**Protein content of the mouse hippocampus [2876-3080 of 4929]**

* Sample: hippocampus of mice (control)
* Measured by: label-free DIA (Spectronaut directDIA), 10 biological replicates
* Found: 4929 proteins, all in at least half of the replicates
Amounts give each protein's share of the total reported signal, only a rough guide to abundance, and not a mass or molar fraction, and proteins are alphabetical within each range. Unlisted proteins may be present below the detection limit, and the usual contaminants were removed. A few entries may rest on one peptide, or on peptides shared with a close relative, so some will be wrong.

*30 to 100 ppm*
* Aagab
* Abcf2
* Abcg2
* Acbd3
* Acsl3
* Adgrg1
* Adgrl3
* Agpat5
* Aip
* Aktip
* Apip
* Aplp2
* Arc
* Arf2
* Arhgap35
* Asap2
* Aspscr1
* Atp13a1
* Atp2c1
* Bag3
* Bclaf1
* Bcr
* Becn1
* Bola2
* Borcs5
* Brox
* Ca1
* Cav1
* Cbl
* Cbln4
* Cc2d1a
* Cd2bp2
* Cdc16
* Cdc42bpb
* Cdc5l
* Cep170
* Ces1c
* Cfap418
* Chm
* Chmp7
* Chp1
* Cmip
* Cnot9
* Cpt1c
* Cr1l
* Ctnna1
* Ctsl
* Dag1
* Dcaf8
* Dcakd
* Ddx3x
* Ddx46
* Dffa
* Dnajc9
* Dtd1
* Eftud2
* Eif2b5
* Eif4ebp2
* Elavl4
* Enah
* Epha6
* Evl
* Faf1
* Faf2
* Fam81a
* Fbxo21
* Fbxo41
* Fgb
* Fibcd1
* Folh1
* Gadd45gip1
* Gar1
* Gcat
* Gclm
* Gde1
* Gmppa
* Gmpr2
* Gns
* Golph3
* Gsdme
* H3c1
* Hap1
* Hax1
* Hcfc1
* Hectd3
* Hip1r
* Hsd11b1
* Hsdl2
* Htra1
* Hypk
* Ighm
* Inpp5j
* Ipo4
* Irf3
* Kcmf1
* Kdsr
* Kng1
* Lamp5
* Lcp1
* Lgi3
* Lrrfip2
* Lypla1
* Mindy2
* Mmgt1
* Mrpl14
* Mrpl22
* Mrpl43
* Mrpl46
* Mrpl58
* Mrtfb
* Msi2
* Mycbp
* Myl6b
* Naa10
* Nek7
* Nhp2
* Nisch
* Nkiras1
* Nme3
* Oscp1
* Phf5a
* Phospho1
* Pick1
* Pip5k1a
* Pir
* Pkn1
* Plcg1
* Pnpt1
* Ppp1r16a
* Ppp1r21
* Ppp2r2d
* Ppp2r5a
* Prkab2
* Prkra
* Prrc1
* Psme3
* Ptcd3
* Ptgr3
* R3hdm2
* Rab31
* Ralgapb
* Ranbp3
* Rapgefl1
* Rasa3
* Rcc1
* Rcc2
* Rcn1
* Rdh11
* Reps2
* Retreg2
* Rmnd1
* Rnf123
* Rtf1
* Rtn4ip1
* Sdf2
* Sdf2l1
* Sdr39u1
* Sema7a
* Serpina1d
* Setd3
* Sf3a1
* Sf3b3
* Slc16a1
* Slc25a25
* Slc39a6
* Snrnp200
* Sorcs2
* Specc1
* Src
* Srgap2
* Srsf6
* Stx4
* Taok2
* Tars3
* Tbcel
* Tdrkh
* Tgm2
* Thrap3
* Tm9sf4
* Tmem222
* Tmub1
* Tnks1bp1
* Tns3
* Top2b
* Tpr
* Tra2a
* Trappc9
* Trio
* Trir
* Tubg1
* Ube3a
* Unc5c
* Urod
* Uros
* Vamp4
* Vps16
* Vps18
* Vps26c
* Vps33b
* Vps4b
* Washc4
* Wnk2
* Yes1
* Znrd2
* Zw10